Protein composition of mouse distal jejunum across diet-induced obesity and weight loss (rows 1–258 of 5433)

Segments of distal jejunum were dissected from male mice that were kept lean, made obese on a high-fat diet, or allowed to lose weight after obesity, and analysed by label-free data-independent mass spectrometry. This page pools all diet conditions and timepoints to describe what the tissue contains. The jejunum is the middle part of the small intestine, lined by absorptive enterocytes and mucus-secreting goblet cells over layers of smooth muscle.

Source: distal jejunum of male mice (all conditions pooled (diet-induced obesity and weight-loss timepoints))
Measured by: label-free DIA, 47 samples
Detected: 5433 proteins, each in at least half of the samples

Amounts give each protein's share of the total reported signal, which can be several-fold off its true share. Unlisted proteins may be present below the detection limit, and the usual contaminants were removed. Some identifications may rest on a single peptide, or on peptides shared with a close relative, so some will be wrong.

| rank | gene | name | share (%) |
| --- | --- | --- | --- |
| 1 | Actg1 | Actin, cytoplasmic 2 | 2.8 |
| 2 | H4c1 | Histone H4 | 2.3 |
| 3 | Ldha | L-lactate dehydrogenase A chain | 1.9 |
| 4 | Fabp1 | Fatty acid-binding protein, liver | 1.8 |
| 5 | Ubb/Ubc/Rps27a/… | Polyubiquitin-B | 1.4 |
| 6 | H3c2 | Histone H3.2 | 1.3 |
| 7 | H2bc7/H2bc9/H2bc4 | Histone H2B type 1-F/J/L | 1.2 |
| 8 | P4hb | Protein disulfide-isomerase | 1.1 |
| 9 | Pkm | Pyruvate kinase PKM | 1 |
| 10 | Alb | Albumin | 0.92 |
| 11 | H2ac4/H2ac6/H2ac7/… | Histone H2A type 1-B | 0.87 |
| 12 | Krt19 | Keratin, type I cytoskeletal 19 | 0.84 |
| 13 | Myl6 | Myosin light polypeptide 6 | 0.78 |
| 14 | P01878 | Ig alpha chain C region | 0.78 |
| 15 | Amy2a5 | Pancreatic alpha-amylase 2a5 | 0.73 |
| 16 | Sod1 | Superoxide dismutase [Cu-Zn] | 0.7 |
| 17 | Tpi1 | Triosephosphate isomerase | 0.68 |
| 18 | Hspa8 | Heat shock cognate 71 kDa protein | 0.66 |
| 19 | Anxa2 | Annexin A2 | 0.66 |
| 20 | Ckmt1 | Creatine kinase U-type, mitochondrial | 0.65 |
| 21 | Serpinb1a | Leukocyte elastase inhibitor A | 0.65 |
| 22 | Hspa5 | Endoplasmic reticulum chaperone BiP | 0.62 |
| 23 | Anxa4 | Annexin A4 | 0.61 |
| 24 | Oat | Ornithine aminotransferase, mitochondrial | 0.59 |
| 25 | Vdac2 | Non-selective voltage-gated ion channel VDAC2 | 0.57 |
| 26 | Myh11 | Myosin-11 | 0.54 |
| 27 | Vil1 | Villin-1 | 0.54 |
| 28 | Zg16 | Zymogen granule membrane protein 16 | 0.53 |
| 29 | Myl9 | Myosin regulatory light polypeptide 9 | 0.52 |
| 30 | Prdx1 | Peroxiredoxin-1 | 0.52 |
| 31 | Lgals4 | Galectin-4 | 0.49 |
| 32 | Vdac1 | Non-selective voltage-gated ion channel VDAC1 | 0.49 |
| 33 | Mdh1 | Malate dehydrogenase, cytoplasmic | 0.48 |
| 34 | Anpep | Aminopeptidase N | 0.48 |
| 35 | Psap | Prosaposin | 0.46 |
| 36 | Cdh17 | Cadherin-17 | 0.46 |
| 37 | Igkc | Immunoglobulin kappa constant | 0.44 |
| 38 | Pdia3 | Protein disulfide-isomerase A3 | 0.44 |
| 39 | Ces2c | Acylcarnitine hydrolase | 0.43 |
| 40 | Calm1/Calm2/Calm3 | Calmodulin-1 | 0.43 |
| 41 | Nme2 | Nucleoside diphosphate kinase B | 0.43 |
| 42 | Col1a2 | Collagen alpha-2(I) chain | 0.42 |
| 43 | Krt8 | Keratin, type II cytoskeletal 8 | 0.41 |
| 44 | Tpm3 | Tropomyosin alpha-3 chain | 0.4 |
| 45 | Eef2 | Elongation factor 2 | 0.39 |
| 46 | Ctrb1 | Chymotrypsinogen B | 0.38 |
| 47 | Arg2 | Arginase-2, mitochondrial | 0.34 |
| 48 | Cycs | Cytochrome c, somatic | 0.33 |
| 49 | Calr | Calreticulin | 0.33 |
| 50 | Flna | Filamin-A | 0.33 |
| 51 | Cs | Citrate synthase, mitochondrial | 0.33 |
| 52 | Slc25a5 | ADP/ATP translocase 2 | 0.31 |
| 53 | Ppia | Peptidyl-prolyl cis-trans isomerase A | 0.31 |
| 54 | Pls1 | Plastin-1 | 0.3 |
| 55 | Aldoa | Fructose-bisphosphate aldolase A | 0.29 |
| 56 | Actg2 | Actin, gamma-enteric smooth muscle | 0.28 |
| 57 | Anxa5 | Annexin A5 | 0.27 |
| 58 | Aldob | Fructose-bisphosphate aldolase B | 0.27 |
| 59 | Mdh2 | Malate dehydrogenase, mitochondrial | 0.27 |
| 60 | Lap3 | Cytosol aminopeptidase | 0.26 |
| 61 | Atp1b1 | Sodium/potassium-transporting ATPase subunit beta-1 | 0.26 |
| 62 | Ahcy | Adenosylhomocysteinase | 0.26 |
| 63 | Mttp | Microsomal triglyceride transfer protein large subunit | 0.26 |
| 64 | Canx | Calnexin | 0.25 |
| 65 | Sdhb | Succinate dehydrogenase [ubiquinone] iron-sulfur subunit, mitochondrial | 0.25 |
| 66 | Myh9 | Myosin-9 | 0.25 |
| 67 | Krt20 | Keratin, type I cytoskeletal 20 | 0.25 |
| 68 | Txn | Thioredoxin | 0.25 |
| 69 | Eef1a1 | Elongation factor 1-alpha 1 | 0.24 |
| 70 | Anxa6 | Annexin A6 | 0.23 |
| 71 | Gpi | Glucose-6-phosphate isomerase | 0.23 |
| 72 | Pgk1 | Phosphoglycerate kinase 1 | 0.23 |
| 73 | Gda | Guanine deaminase | 0.23 |
| 74 | Itln1 | Intelectin-1a | 0.23 |
| 75 | Hspa9 | Stress-70 protein, mitochondrial | 0.23 |
| 76 | Pdia4 | Protein disulfide-isomerase A4 | 0.23 |
| 77 | Taldo1 | Transaldolase | 0.22 |
| 78 | Sdha | Succinate dehydrogenase [ubiquinone] flavoprotein subunit, mitochondrial | 0.22 |
| 79 | Tpm1 | Tropomyosin alpha-1 chain | 0.22 |
| 80 | Serpinb1b | Leukocyte elastase inhibitor B | 0.22 |
| 81 | Maoa | Amine oxidase [flavin-containing] A | 0.21 |
| 82 | Plac8 | Placenta-specific gene 8 protein | 0.21 |
| 83 | Serpina1a | Alpha-1-antitrypsin 1-1 | 0.2 |
| 84 | Tpm2 | Tropomyosin beta chain | 0.2 |
| 85 | Prg2 | Bone marrow proteoglycan | 0.2 |
| 86 | Got1 | Aspartate aminotransferase, cytoplasmic | 0.2 |
| 87 | Rps16 | Small ribosomal subunit protein uS9 | 0.19 |
| 88 | Vcl | Vinculin | 0.19 |
| 89 | Lyz1 | Lysozyme C-1 | 0.19 |
| 90 | Capza1 | F-actin-capping protein subunit alpha-1 | 0.18 |
| 91 | Gnb2 | Guanine nucleotide-binding protein G(I)/G(S)/G(T) subunit beta-2 | 0.18 |
| 92 | Rpl10a | Large ribosomal subunit protein uL1 | 0.18 |
| 93 | Col6a1 | Collagen alpha-1(VI) chain | 0.18 |
| 94 | Ywhaz | 14-3-3 protein zeta/delta | 0.18 |
| 95 | Rack1 | Small ribosomal subunit protein RACK1 | 0.18 |
| 96 | Rps3 | Small ribosomal subunit protein uS3 | 0.18 |
| 97 | Mylk | Myosin light chain kinase, smooth muscle | 0.18 |
| 98 | Col1a1 | Collagen alpha-1(I) chain | 0.18 |
| 99 | Fbp2 | Fructose-1,6-bisphosphatase isozyme 2 | 0.17 |
| 100 | Tagln2 | Transgelin-2 | 0.17 |
| 101 | Enpep | Glutamyl aminopeptidase | 0.17 |
| 102 | Pebp1 | Phosphatidylethanolamine-binding protein 1 | 0.17 |
| 103 | Tkt | Transketolase | 0.16 |
| 104 | Tuba1c | Tubulin alpha-1C chain | 0.16 |
| 105 | Ces2e | Pyrethroid hydrolase Ces2e | 0.16 |
| 106 | Anxa13 | Annexin A13 | 0.16 |
| 107 | Xpnpep1 | Xaa-Pro aminopeptidase 1 | 0.16 |
| 108 | Rbp2 | Retinol-binding protein 2 | 0.16 |
| 109 | Me2 | NAD-dependent malic enzyme, mitochondrial | 0.16 |
| 110 | Tspan8 | Tetraspanin-8 | 0.15 |
| 111 | Gmds | GDP-mannose 4,6 dehydratase | 0.15 |
| 112 | Gpa33 | Cell surface A33 antigen | 0.15 |
| 113 | Col6a2 | Collagen alpha-2(VI) chain | 0.15 |
| 114 | Pepd | Xaa-Pro dipeptidase | 0.15 |
| 115 | Eftud2 | 116 kDa U5 small nuclear ribonucleoprotein component | 0.15 |
| 116 | Aco2 | Aconitate hydratase, mitochondrial | 0.15 |
| 117 | Ckmt2 | Creatine kinase S-type, mitochondrial | 0.15 |
| 118 | Gpd2 | Glycerol-3-phosphate dehydrogenase, mitochondrial | 0.14 |
| 119 | Cela3b | Chymotrypsin-like elastase family member 3B | 0.14 |
| 120 | Myl12b | Myosin regulatory light chain 12B | 0.14 |
| 121 | Tf | Serotransferrin | 0.14 |
| 122 | Muc13 | Mucin-13 | 0.14 |
| 123 | Aldh2 | Aldehyde dehydrogenase, mitochondrial | 0.14 |
| 124 | Myh10 | Myosin-10 | 0.14 |
| 125 | Col4a2 | Collagen alpha-2(IV) chain | 0.14 |
| 126 | Copb2 | Coatomer subunit beta' | 0.14 |
| 127 | Lctl | Lactase-like protein | 0.14 |
| 128 | Gdi2 | Rab GDP dissociation inhibitor beta | 0.14 |
| 129 | Des | Desmin | 0.13 |
| 130 | Klk1b21 | Kallikrein 1-related peptidase b21 | 0.13 |
| 131 | Clca1 | Calcium-activated chloride channel regulator 1 | 0.13 |
| 132 | Aoc1 | Diamine oxidase [copper-containing] | 0.13 |
| 133 | Psmb6 | Proteasome subunit beta type-6 | 0.13 |
| 134 | Ppp1ca | Serine/threonine-protein phosphatase PP1-alpha catalytic subunit | 0.13 |
| 135 | Pnp | Purine nucleoside phosphorylase | 0.13 |
| 136 | Serpinb6 | Serpin B6 | 0.13 |
| 137 | Bsg | Basigin | 0.13 |
| 138 | Psma4 | Proteasome subunit alpha type-4 | 0.13 |
| 139 | Cela2a | Chymotrypsin-like elastase family member 2A | 0.12 |
| 140 | Cpa1 | Carboxypeptidase A1 | 0.12 |
| 141 | Nme1 | Nucleoside diphosphate kinase A | 0.12 |
| 142 | Got2 | Aspartate aminotransferase, mitochondrial | 0.12 |
| 143 | Psma5 | Proteasome subunit alpha type-5 | 0.12 |
| 144 | Anxa11 | Annexin A11 | 0.12 |
| 145 | Lgals3 | Galectin-3 | 0.12 |
| 146 | Glrx | Glutaredoxin-1 | 0.12 |
| 147 | Fbn1 | Fibrillin-1 | 0.12 |
| 148 | Gstm7 | Glutathione S-transferase Mu 7 | 0.12 |
| 149 | Lta4h | Leukotriene A-4 hydrolase | 0.12 |
| 150 | P01756 | Ig heavy chain V region MOPC 104E | 0.12 |
| 151 | Psma1 | Proteasome subunit alpha type-1 | 0.12 |
| 152 | Rpl6 | Large ribosomal subunit protein eL6 | 0.11 |
| 153 | Gstm1 | Glutathione S-transferase Mu 1 | 0.11 |
| 154 | Mptx1 | Mucosal pentraxin | 0.11 |
| 155 | Rps19 | Small ribosomal subunit protein eS19 | 0.11 |
| 156 | Atp1a1 | Sodium/potassium-transporting ATPase subunit alpha-1 | 0.11 |
| 157 | Txnrd1 | Thioredoxin reductase 1, cytoplasmic | 0.11 |
| 158 | Rps18 | Small ribosomal subunit protein uS13 | 0.11 |
| 159 | Prdx2 | Peroxiredoxin-2 | 0.11 |
| 160 | Slc3a2 | Amino acid transporter heavy chain SLC3A2 | 0.11 |
| 161 | Mep1b | Meprin A subunit beta | 0.11 |
| 162 | Txndc17 | Thioredoxin domain-containing protein 17 | 0.11 |
| 163 | Psmb1 | Proteasome subunit beta type-1 | 0.11 |
| 164 | P01631 | Ig kappa chain V-II region 26-10 | 0.11 |
| 165 | Chchd6 | MICOS complex subunit Mic25 | 0.11 |
| 166 | Psma3 | Proteasome subunit alpha type-3 | 0.11 |
| 167 | Rpl22 | Large ribosomal subunit protein eL22 | 0.11 |
| 168 | Galm | Galactose mutarotase | 0.11 |
| 169 | Sub1 | Activated RNA polymerase II transcriptional coactivator p15 | 0.11 |
| 170 | Rpl7 | Large ribosomal subunit protein uL30 | 0.11 |
| 171 | Snrpd3 | Small nuclear ribonucleoprotein Sm D3 | 0.1 |
| 172 | Prdx3 | Thioredoxin-dependent peroxide reductase, mitochondrial | 0.1 |
| 173 | Rpl15 | Large ribosomal subunit protein eL15 | 0.1 |
| 174 | Dld | Dihydrolipoyl dehydrogenase, mitochondrial | 0.1 |
| 175 | Hnrnph1 | Heterogeneous nuclear ribonucleoprotein H | 0.1 |
| 176 | Cap1 | Adenylyl cyclase-associated protein 1 | 0.1 |
| 177 | Eef1g | Elongation factor 1-gamma | 0.1 |
| 178 | Rps15a | Small ribosomal subunit protein uS8 | 0.1 |
| 179 | Ctsz | Cathepsin Z | 0.1 |
| 180 | Tubb4b | Tubulin beta-4B chain | 0.1 |
| 181 | Npm1 | Nucleophosmin | 0.1 |
| 182 | Gsn | Gelsolin | 0.1 |
| 183 | Hbb-b1 | Hemoglobin subunit beta-1 | 0.099 |
| 184 | Banf1 | Barrier-to-autointegration factor | 0.098 |
| 185 | Glud1 | Glutamate dehydrogenase 1, mitochondrial | 0.098 |
| 186 | Lcp1 | Plastin-2 | 0.098 |
| 187 | Selenbp1 | Methanethiol oxidase | 0.097 |
| 188 | Vdac3 | Non-selective voltage-gated ion channel VDAC3 | 0.097 |
| 189 | Cldn7 | Claudin-7 | 0.096 |
| 190 | Psma6 | Proteasome subunit alpha type-6 | 0.096 |
| 191 | Acsl5 | Long-chain-fatty-acid--CoA ligase 5 | 0.096 |
| 192 | Arf1 | ADP-ribosylation factor 1 | 0.094 |
| 193 | Rps2 | Small ribosomal subunit protein uS5 | 0.094 |
| 194 | Phb1 | Prohibitin 1 | 0.093 |
| 195 | Psmb3 | Proteasome subunit beta type-3 | 0.093 |
| 196 | Psmb4 | Proteasome subunit beta type-4 | 0.093 |
| 197 | Dcn | Decorin | 0.092 |
| 198 | S100a6 | Protein S100-A6 | 0.092 |
| 199 | Erap1 | Endoplasmic reticulum aminopeptidase 1 | 0.091 |
| 200 | Tmprss4 | Transmembrane protease serine 4 | 0.091 |
| 201 | Maob | Amine oxidase [flavin-containing] B | 0.091 |
| 202 | Psma7 | Proteasome subunit alpha type-7 | 0.09 |
| 203 | Cyb5b | Cytochrome b5 type B | 0.09 |
| 204 | Muc2 | Mucin-2 | 0.089 |
| 205 | Actn2 | Alpha-actinin-2 | 0.089 |
| 206 | Actn4 | Alpha-actinin-4 | 0.089 |
| 207 | Gsr | Glutathione reductase, mitochondrial | 0.088 |
| 208 | Ang4 | Angiogenin-4 | 0.086 |
| 209 | Gsto1 | Glutathione S-transferase omega-1 | 0.086 |
| 210 | Capzb | F-actin-capping protein subunit beta | 0.086 |
| 211 | Dpp4 | Dipeptidyl peptidase 4 | 0.084 |
| 212 | Phb2 | Prohibitin-2 | 0.083 |
| 213 | Cyb5r3 | NADH-cytochrome b5 reductase 3 | 0.083 |
| 214 | Psma2 | Proteasome subunit alpha type-2 | 0.082 |
| 215 | Tgm2 | Protein-glutamine gamma-glutamyltransferase 2 | 0.082 |
| 216 | Capza2 | F-actin-capping protein subunit alpha-2 | 0.082 |
| 217 | Bpnt1 | 3'(2'),5'-bisphosphate nucleotidase 1 | 0.081 |
| 218 | Hspg2 | Basement membrane-specific heparan sulfate proteoglycan core protein | 0.08 |
| 219 | Pklr | Pyruvate kinase PKLR | 0.08 |
| 220 | Decr1 | 2,4-dienoyl-CoA reductase [(3E)-enoyl-CoA-producing], mitochondrial | 0.08 |
| 221 | Ywhab | 14-3-3 protein beta/alpha | 0.08 |
| 222 | Cat | Catalase | 0.079 |
| 223 | Xdh | Xanthine dehydrogenase/oxidase | 0.079 |
| 224 | Q91V76 | Ester hydrolase C11orf54 homolog | 0.078 |
| 225 | Pdia6 | Protein disulfide-isomerase A6 | 0.078 |
| 226 | Flnb | Filamin-B | 0.078 |
| 227 | Acy1 | Aminoacylase-1 | 0.078 |
| 228 | Rpl18a | Large ribosomal subunit protein eL20 | 0.078 |
| 229 | Pfn1 | Profilin-1 | 0.078 |
| 230 | Ywhae | 14-3-3 protein epsilon | 0.077 |
| 231 | Snrpg | Small nuclear ribonucleoprotein G | 0.077 |
| 232 | Cpne3 | Copine-3 | 0.077 |
| 233 | Impa1 | Inositol monophosphatase 1 | 0.077 |
| 234 | Cndp2 | Cytosolic non-specific dipeptidase | 0.076 |
| 235 | Ttr | Transthyretin | 0.076 |
| 236 | Pdxk | Pyridoxal kinase | 0.075 |
| 237 | Slc25a3 | Solute carrier family 25 member 3 | 0.075 |
| 238 | Actn1 | Alpha-actinin-1 | 0.074 |
| 239 | Psmb2 | Proteasome subunit beta type-2 | 0.074 |
| 240 | Cps1 | Carbamoyl-phosphate synthase [ammonia], mitochondrial | 0.074 |
| 241 | Ada | Adenosine deaminase | 0.074 |
| 242 | Psmb8 | Proteasome subunit beta type-8 | 0.073 |
| 243 | Atic | Bifunctional purine biosynthesis protein ATIC | 0.073 |
| 244 | Ddost | Dolichyl-diphosphooligosaccharide--protein glycosyltransferase 48 kDa subunit | 0.072 |
| 245 | Cox6c | Cytochrome c oxidase subunit 6C | 0.071 |
| 246 | Serpinc1 | Antithrombin-III | 0.071 |
| 247 | Ctsd | Cathepsin D | 0.07 |
| 248 | Ccl11 | Eotaxin | 0.07 |
| 249 | Arpc4 | Actin-related protein 2/3 complex subunit 4 | 0.069 |
| 250 | H2-K1 | H-2 class I histocompatibility antigen, K-B alpha chain | 0.069 |
| 251 | Lamp1 | Lysosome-associated membrane glycoprotein 1 | 0.068 |
| 252 | Wdr1 | WD repeat-containing protein 1 | 0.068 |
| 253 | Mtr | Methionine synthase | 0.067 |
| 254 | Snrpe | Small nuclear ribonucleoprotein E | 0.067 |
| 255 | Arhgdia | Rho GDP-dissociation inhibitor 1 | 0.067 |
| 256 | Mtarc2 | Mitochondrial amidoxime reducing component 2 | 0.066 |
| 257 | Asah1 | Acid ceramidase | 0.065 |
| 258 | Atp5f1a | ATP synthase F(1) complex subunit alpha, mitochondrial | 0.065 |

Enterocyte markers such as liver-type fatty acid-binding protein, villin-1, cadherin-17, galectin-4 and aminopeptidase N rank near the top, alongside smooth-muscle myosin-11 and myosin light chains from the gut wall. Pancreatic amylase and chymotrypsinogen B probably come from digestive secretions in the lumen rather than from intestinal cells. IgA heavy chain and kappa light chain reflect the plasma cells of the mucosa.